Proteins in extracellular vesicles from the human Riva lymphoma cell line [1-262 of 1837]

Extracellular vesicles were isolated by size-exclusion chromatography from the culture of Riva (RI-1), a human diffuse large B-cell lymphoma line of activated B-cell type. Vesicles carry membrane and cytoplasmic proteins of the cell that released them.

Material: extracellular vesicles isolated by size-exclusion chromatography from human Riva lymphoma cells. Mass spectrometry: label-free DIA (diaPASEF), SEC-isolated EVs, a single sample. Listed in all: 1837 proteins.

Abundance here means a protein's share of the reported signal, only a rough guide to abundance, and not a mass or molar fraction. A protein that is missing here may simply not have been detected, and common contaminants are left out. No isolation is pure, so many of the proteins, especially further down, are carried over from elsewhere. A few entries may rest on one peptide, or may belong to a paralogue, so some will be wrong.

ENO1: 35000 ppm, annotated in: cytoplasm and cell membrane; ACTB: 31000 ppm, annotated in: cytoplasm and cytoskeleton; NCK1: 27000 ppm, annotated in: cytoplasm and endoplasmic reticulum; CFL1: 26000 ppm, annotated in: nucleus and cytoplasm; CD37: 24000 ppm, annotated in: cell membrane; PDCD6IP: 21000 ppm, annotated in: cytoplasm and cytosol; HSP90AB2P: 18000 ppm, annotated in: cytoplasm; LARP1: 15000 ppm, annotated in: cytoplasm and cytoplasmic granule; MSN: 15000 ppm, annotated in: cell membrane and cytoplasm; TSPAN4: 14000 ppm, annotated in: cell membrane; TUBA1B: 13000 ppm, annotated in: cytoplasm and cytoskeleton; TUBB4B: 12000 ppm, annotated in: cytoplasm and cytoskeleton; SDCBP: 10000 ppm, annotated in: cell junction and focal adhesion; B2M: 9500 ppm, annotated in: secreted and cell surface; SLC3A2: 8700 ppm, annotated in: apical cell membrane and cell membrane; GNB2: 7600 ppm, annotated in: cytoplasm and perinuclear region; ACTN4: 6600 ppm, annotated in: nucleus and cytoplasm; GNB1: 6400 ppm; GRB2: 6100 ppm, annotated in: nucleus and cytoplasm; HSP90AA1: 5800 ppm, annotated in: nucleus and cytoplasm; EHD3: 5600 ppm, annotated in: recycling endosome membrane and cell membrane; PRDX5: 5600 ppm, annotated in: mitochondrion and cytoplasm; LYN: 5300 ppm, annotated in: cell membrane and nucleus; YWHAZ: 5200 ppm, annotated in: cytoplasm and melanosome; NARS1: 5200 ppm, annotated in: cytoplasm; RPL24: 5100 ppm, annotated in: cytoplasm; THBS1: 5100 ppm, annotated in: secreted and cell surface; CD79A: 5000 ppm, annotated in: cell membrane; CLIC4: 4500 ppm, annotated in: cytoplasm and cytoskeleton; MVB12B: 4500 ppm, annotated in: endosome and late endosome membrane.
EIF3I: 4400 ppm, annotated in: cytoplasm; EHD1: 4300 ppm, annotated in: recycling endosome membrane and early endosome membrane; HSPA8: 4200 ppm, annotated in: cytoplasm and melanosome; RPS17: 4200 ppm, annotated in: cytoplasm and nucleus; MAP4K4: 4000 ppm, annotated in: cytoplasm; PPP1R16B: 3900 ppm, annotated in: cell membrane and nucleus; SLC1A4: 3800 ppm, annotated in: membrane and melanosome; PDCD6: 3800 ppm, annotated in: endoplasmic reticulum and cytoplasmic vesicle; PKM: 3800 ppm, annotated in: cytoplasm and nucleus; S100A14: 3700 ppm, annotated in: cytoplasm; FDPS: 3700 ppm, annotated in: cytoplasm; GSTP1: 3600 ppm, annotated in: cytoplasm and mitochondrion; KDM3A: 3500 ppm, annotated in: cytoplasm and nucleus; CD63: 3500 ppm, annotated in: cell membrane and lysosome; RAP1B: 3400 ppm, annotated in: cell membrane and cytoplasm; GPI: 3400 ppm, annotated in: cytoplasm and secreted; VPS28: 3300 ppm, annotated in: cell membrane and late endosome membrane; BMP1: 3300 ppm, annotated in: Golgi and secreted; TPI1: 3100 ppm, annotated in: cytoplasm; CLIC1: 3100 ppm, annotated in: nucleus and cytoplasm; GAPDH: 3100 ppm, annotated in: cytoplasm and cytosol; SRSF3: 3000 ppm, annotated in: nucleus and cytoplasm; CLTC: 3000 ppm, annotated in: cytoplasmic vesicle membrane and membrane; CD81: 2600 ppm, annotated in: cell membrane and basolateral cell membrane; GPM6B: 2600 ppm, annotated in: cell membrane; DSP: 2600 ppm, annotated in: cell junction and desmosome; GOLGA7: 2600 ppm, annotated in: Golgi; EEF1G: 2600 ppm; ANXA11: 2600 ppm, annotated in: cytoplasm and melanosome; RPL4: 2600 ppm, annotated in: cytoplasm.
DIP2B: 2500 ppm, annotated in: cell projection and dendrite; SERPINB9: 2400 ppm, annotated in: cytoplasm; ANP32A: 2400 ppm, annotated in: nucleus and cytoplasm; PSMB1: 2400 ppm, annotated in: cytoplasm and nucleus; ARF6: 2400 ppm, annotated in: cytoplasm and cytosol; LCK: 2300 ppm, annotated in: cell membrane and cytoplasm; TSG101: 2300 ppm, annotated in: cytoplasm and early endosome membrane; SH3PXD2A: 2300 ppm, annotated in: cytoplasm and cell projection; EEF2: 2200 ppm, annotated in: cytoplasm and nucleus; MYH9: 2200 ppm, annotated in: cytoplasm and cytoskeleton; UBA1: 2200 ppm, annotated in: cytoplasm and mitochondrion; PSMA2: 2200 ppm, annotated in: cytoplasm and nucleus; IGSF8: 2200 ppm, annotated in: cell membrane; FASN: 2200 ppm, annotated in: cytoplasm and melanosome; GCHFR: 2100 ppm, annotated in: nucleus and cytoplasm; RHOG: 2100 ppm, annotated in: cell membrane; COL6A3: 2100 ppm, annotated in: secreted and extracellular space; PGM3: 2100 ppm; PEF1: 2100 ppm, annotated in: cytoplasm and endoplasmic reticulum; TSPAN14: 2000 ppm, annotated in: cell membrane; PSMD2: 2000 ppm; STX4: 2000 ppm, annotated in: cell membrane and cell projection; CTSC: 2000 ppm, annotated in: lysosome; PPP2CB/PPP2CA: 2000 ppm, annotated in: cytoplasm and nucleus; NEDD4L: 1900 ppm, annotated in: cytoplasm and Golgi; ACSL4: 1900 ppm, annotated in: mitochondrion and peroxisome; ACTC1/ACTA1: 1900 ppm, annotated in: cytoplasm and cytoskeleton; GDI2: 1900 ppm, annotated in: cytoplasm and membrane; SLC1A5: 1900 ppm, annotated in: cell membrane and melanosome; UBE2D1/UBE2D3/UBE2D2/…: 1800 ppm, annotated in: cytoplasm.
EIF4A1: 1800 ppm, annotated in: cytoplasm and perinuclear region; SLC44A2: 1800 ppm, annotated in: cell membrane and mitochondrion; TSPAN9: 1700 ppm, annotated in: membrane; PRDX6: 1700 ppm, annotated in: cytoplasm and lysosome; EEF1A1: 1700 ppm, annotated in: cytoplasm and nucleus; LDHA: 1700 ppm, annotated in: cytoplasm; LAMB1: 1700 ppm, annotated in: secreted and extracellular space; ARHGDIB: 1700 ppm, annotated in: cytoplasm and cytosol; HSPB1: 1700 ppm, annotated in: cytoplasm and nucleus; ICOSLG: 1600 ppm, annotated in: cell membrane; SRI: 1600 ppm, annotated in: cytoplasm and sarcoplasmic reticulum membrane; PFN1: 1600 ppm, annotated in: cytoplasm and cytoskeleton; TCP1: 1600 ppm, annotated in: cytoplasm and cytosol; RAB11B: 1600 ppm, annotated in: recycling endosome membrane and cytoplasmic vesicle; FLOT2: 1600 ppm, annotated in: cell membrane and membrane; HLA-DRA: 1600 ppm, annotated in: cell membrane and endoplasmic reticulum; PAFAH1B2: 1600 ppm, annotated in: cytoplasm; TPP2: 1600 ppm, annotated in: cytoplasm and nucleus; SND1: 1600 ppm, annotated in: cytoplasm and nucleus; RAP2B: 1500 ppm, annotated in: recycling endosome membrane; LRP1: 1500 ppm, annotated in: cell membrane and membrane; PLCG2: 1400 ppm, annotated in: membrane raft; SNRPE: 1400 ppm, annotated in: cytoplasm and cytosol; LAMC1: 1400 ppm, annotated in: secreted and extracellular space; PGAM1: 1400 ppm; PSMB2: 1400 ppm, annotated in: cytoplasm and nucleus; GNA13: 1300 ppm, annotated in: cell membrane and melanosome; ARF1: 1300 ppm, annotated in: Golgi and synapse; AFM: 1300 ppm, annotated in: secreted; USP16: 1300 ppm, annotated in: nucleus and cytoplasm.
COL9A3: 1300 ppm, annotated in: secreted and extracellular space; ATIC: 1300 ppm, annotated in: cytoplasm and cytosol; PTK7: 1300 ppm, annotated in: membrane and cell junction; TUBA1C: 1300 ppm, annotated in: cytoplasm and cytoskeleton; EIF3A: 1300 ppm, annotated in: cytoplasm; BROX: 1300 ppm, annotated in: nucleus; GNAI3: 1300 ppm, annotated in: cytoplasm and cell membrane; ALYREF: 1300 ppm, annotated in: nucleus and cytoplasm; RAB7A: 1300 ppm, annotated in: cytoplasmic vesicle and phagosome membrane; CD9: 1300 ppm, annotated in: cell membrane and membrane; CPNE2: 1200 ppm, annotated in: cytoplasm and nucleus; COL4A1: 1200 ppm, annotated in: secreted and extracellular space; TFRC: 1200 ppm, annotated in: cell membrane and melanosome; RAB1B: 1200 ppm, annotated in: cytoplasm and membrane; ZBTB32: 1200 ppm, annotated in: nucleus; DHPS: 1200 ppm; LSP1: 1200 ppm, annotated in: cell membrane; PGD: 1200 ppm, annotated in: cytoplasm; S100A11: 1200 ppm, annotated in: cytoplasm and nucleus; CYRIA: 1200 ppm, annotated in: membrane; CSNK2A1/CSNK2A3: 1200 ppm, annotated in: nucleus; RPLP0: 1200 ppm, annotated in: nucleus and cytoplasm; DYNC1H1: 1200 ppm, annotated in: cytoplasm and cytoskeleton; ATP1B3: 1200 ppm, annotated in: apical cell membrane and basolateral cell membrane; SLC4A7: 1200 ppm, annotated in: basolateral cell membrane and apical cell membrane; DPP4: 1200 ppm, annotated in: secreted and cell membrane; ANXA2: 1100 ppm, annotated in: secreted and extracellular space; GNPDA1: 1100 ppm, annotated in: cytoplasm; H2BC11/H2BC17/H2BC3/…: 1100 ppm, annotated in: nucleus and chromosome; SYK: 1100 ppm, annotated in: cell membrane and cytoplasm.
PRG4: 1100 ppm, annotated in: secreted; TUBB2A: 1100 ppm, annotated in: cytoplasm and cytoskeleton; EPB41: 1100 ppm, annotated in: cytoplasm and cytoskeleton; SSR4: 1100 ppm, annotated in: endoplasmic reticulum; CYRIB: 1100 ppm, annotated in: membrane and mitochondrion; PDCD4: 1100 ppm, annotated in: nucleus and cytoplasm; NUTF2: 1100 ppm, annotated in: cytoplasm and cytosol; ACTR2: 1100 ppm, annotated in: cytoplasm and cytoskeleton; SRSF4: 1100 ppm, annotated in: nucleus; VAMP8: 1100 ppm, annotated in: lysosome and early endosome membrane; TLN1: 1100 ppm, annotated in: cell projection and ruffle membrane; BZW1: 1100 ppm; PRDX1: 1100 ppm, annotated in: cytoplasm and melanosome; GPC2: 1000 ppm, annotated in: cell membrane and secreted; CAPN1: 1000 ppm, annotated in: cytoplasm and cell membrane; CBX3: 1000 ppm, annotated in: nucleus; PDCD2L: 1000 ppm; RAN: 1000 ppm, annotated in: nucleus and cytoplasm; LGALS7: 1000 ppm, annotated in: cytoplasm and nucleus; PEBP1: 1000 ppm, annotated in: cytoplasm; TUBA4A: 1000 ppm, annotated in: cytoplasm and cytoskeleton; NIF3L1: 1000 ppm, annotated in: cytoplasm and nucleus; SEPTIN7: 1000 ppm, annotated in: cytoplasm and chromosome; GRAP: 990 ppm, annotated in: membrane and synapse; VCP: 980 ppm, annotated in: cytoplasm and cytosol; IQGAP1: 980 ppm, annotated in: cell membrane and nucleus; S100A9: 980 ppm, annotated in: secreted and cytoplasm; ACTR3: 980 ppm, annotated in: cytoplasm and cytoskeleton; RPL5: 980 ppm, annotated in: cytoplasm and nucleus; LSR: 970 ppm, annotated in: cell membrane and cell junction.
EIF3D: 960 ppm, annotated in: cytoplasm; MAPRE1: 960 ppm, annotated in: cytoplasm and cytoskeleton; PAICS: 960 ppm; HSPE1: 950 ppm, annotated in: mitochondrion; PERP: 940 ppm, annotated in: cell junction and desmosome; TOP1: 940 ppm, annotated in: nucleus and nucleolus; TUBB: 930 ppm, annotated in: cytoplasm and cytoskeleton; PTBP1: 930 ppm, annotated in: nucleus; GDI1: 930 ppm, annotated in: cytoplasm and Golgi; ARL6IP5: 930 ppm, annotated in: endoplasmic reticulum and cell membrane; RAB5B: 930 ppm, annotated in: cell membrane and early endosome membrane; RPS24: 930 ppm, annotated in: cytoplasm and nucleus; MFGE8: 910 ppm, annotated in: membrane and secreted; EHD4: 910 ppm, annotated in: early endosome membrane and recycling endosome membrane; AIMP2: 900 ppm, annotated in: cytoplasm and cytosol; PTPRC: 900 ppm, annotated in: cell membrane and membrane raft; GARS1: 900 ppm, annotated in: cytoplasm and cell projection; CYFIP2: 890 ppm, annotated in: cytoplasm and nucleus; H4C1: 870 ppm, annotated in: nucleus and chromosome; MTHFD1: 870 ppm, annotated in: cytoplasm; HSP90AB1: 860 ppm, annotated in: cytoplasm and melanosome; FERMT3: 860 ppm, annotated in: cell projection and podosome; PPP1CB: 860 ppm, annotated in: cytoplasm and nucleus; ICAM3: 850 ppm, annotated in: membrane; EEF1D: 850 ppm, annotated in: nucleus; FCGBP: 850 ppm, annotated in: secreted; RPS3: 850 ppm, annotated in: cytoplasm and nucleus; ASS1: 850 ppm, annotated in: cytoplasm and cytosol; DRG2: 850 ppm, annotated in: nucleus and cytoplasm; CPNE1: 850 ppm, annotated in: nucleus and cytoplasm.
CCT8: 840 ppm, annotated in: cytoplasm and cytoskeleton; LRRC32: 830 ppm, annotated in: cell membrane and cell surface; CCT4: 830 ppm, annotated in: cytoplasm and melanosome; NRAS: 830 ppm, annotated in: cell membrane and Golgi; PSMB3: 820 ppm, annotated in: cytoplasm and nucleus; CD47: 820 ppm, annotated in: cell membrane; PSPH: 820 ppm, annotated in: cytoplasm and cytosol; SLC2A5: 820 ppm, annotated in: apical cell membrane and cell membrane; GPRIN1: 820 ppm, annotated in: cell membrane and cell projection; ANXA6: 820 ppm, annotated in: cytoplasm and melanosome; IQGAP2: 820 ppm; WDR1: 810 ppm, annotated in: cytoplasm and cytoskeleton; NF2: 800 ppm, annotated in: cell projection and filopodium membrane; RPLP2: 800 ppm; PPP2R5D: 800 ppm, annotated in: cytoplasm and nucleus; LAMP2: 790 ppm, annotated in: lysosome and endosome membrane; RPSA: 790 ppm, annotated in: cell membrane and cytoplasm; XRCC6: 780 ppm, annotated in: nucleus and chromosome; CSK: 780 ppm, annotated in: cytoplasm and cell membrane; EZR: 780 ppm, annotated in: apical cell membrane and cell projection; JUP: 780 ppm, annotated in: cell junction and adherens junction; ST14: 770 ppm, annotated in: membrane; RUVBL1: 770 ppm, annotated in: nucleus and nucleoplasm; VPS4B: 770 ppm, annotated in: late endosome membrane; EPN1: 770 ppm, annotated in: cytoplasm and cell membrane; EIF2S1: 760 ppm, annotated in: cytoplasm and stress granule; FARP1: 760 ppm, annotated in: cell membrane and synapse; NAXE: 750 ppm, annotated in: mitochondrion and secreted; ASNS: 750 ppm; RPS7: 750 ppm, annotated in: cytoplasm and cytoskeleton.
ARPC4: 740 ppm, annotated in: cytoplasm and cytoskeleton; PLSCR3: 740 ppm, annotated in: mitochondrion and nucleus; SPTAN1: 740 ppm, annotated in: cytoplasm and cytoskeleton; CAP1: 740 ppm, annotated in: cell membrane; ACLY: 730 ppm, annotated in: cytoplasm and cytosol; RPS2: 730 ppm, annotated in: cytoplasm and nucleus; HLA-C: 730 ppm, annotated in: cell membrane and endoplasmic reticulum; CNP: 720 ppm, annotated in: membrane and melanosome; EIF3K: 720 ppm, annotated in: nucleus and cytoplasm; RPL12: 720 ppm, annotated in: cytoplasm; KIF23: 710 ppm, annotated in: nucleus and cytoplasm; CDC42: 710 ppm, annotated in: cell membrane and cytoplasm; KRT19: 700 ppm; FMNL3/FMNL2: 700 ppm, annotated in: cytoplasm and cell membrane; CTRC: 700 ppm; HDHD2: 690 ppm; TXNRD1: 690 ppm, annotated in: cytoplasm and nucleus; CALR: 690 ppm, annotated in: endoplasmic reticulum and cytoplasm; AP2A2: 690 ppm, annotated in: cell membrane and membrane; PPP6R3: 690 ppm, annotated in: cytoplasm and nucleus; SF3B6: 680 ppm, annotated in: nucleus; GLUD1/GLUD2: 680 ppm, annotated in: mitochondrion and endoplasmic reticulum.

Classic exosome biogenesis and marker proteins rank high, including ALIX (PDCD6IP), syntenin-1 (SDCBP), tetraspanin-4, CD63 and ESCRT-associated VPS28 and MVB12B. B-cell proteins CD37, CD79A and the kinase LYN point to the B-cell origin of the vesicles.